== Tlcd3b (Ceramide synthase) in Mus musculus ==

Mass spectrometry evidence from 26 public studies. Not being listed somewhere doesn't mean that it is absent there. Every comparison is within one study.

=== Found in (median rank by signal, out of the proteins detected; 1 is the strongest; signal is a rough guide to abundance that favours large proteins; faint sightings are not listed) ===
rod photoreceptors — rank 490 of 1100 (1 study)
retina — rank 1100 of 5300 (8 studies, middle half 740 to 1800)
dorsal root ganglion — rank 1800 of 7900 (3 studies, 1400 to 3600)
cone photoreceptors — rank 770 of 1100 (1 study)
cerebellum — rank 2800 of 6500 (2 studies)
primary neurons — rank 3400 of 9200 (1 study)
brain — rank 3300 of 6700 (5 studies, 2400 to 4800)
sciatic nerve — rank 3400 of 7000 (3 studies, 2500 to 4300)
midbrain — rank 3500 of 5100 (1 study)
hippocampus — rank 4600 of 7300 (1 study)
thalamus — rank 5900 of 8800 (1 study)

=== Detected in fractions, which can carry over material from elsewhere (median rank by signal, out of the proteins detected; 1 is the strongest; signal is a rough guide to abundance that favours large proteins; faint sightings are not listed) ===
retina, membranes — rank 700 of 4200 (1 study)

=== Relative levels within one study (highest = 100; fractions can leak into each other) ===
dorsal root ganglion 100, sciatic nerve 47, dorsal spinal cord 43

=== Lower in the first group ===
lysolecithin lesion at 7 dpi vs no injection [corpus callosum of mice]: quantified only in 0 dpi control (n=4)
lysolecithin lesion at 14 dpi vs no injection [corpus callosum of mice]: quantified only in 0 dpi control (n=5)
spared nerve injury vs sham surgery, 14 days after [sciatic nerve of 4-week-old male mice]: 1.6x (n=6)

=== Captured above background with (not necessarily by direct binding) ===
PSD95 intrabody-TurboID vs control TurboID, wild-type mice, 6 months [biotinylated proteins captured from hippocampal CA1 pyramidal neurons of mice]: 3x (n=4)

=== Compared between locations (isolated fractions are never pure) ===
dorsal spinal cord vs dorsal root ganglia [Mus musculus]: 2.3x lower (n=6)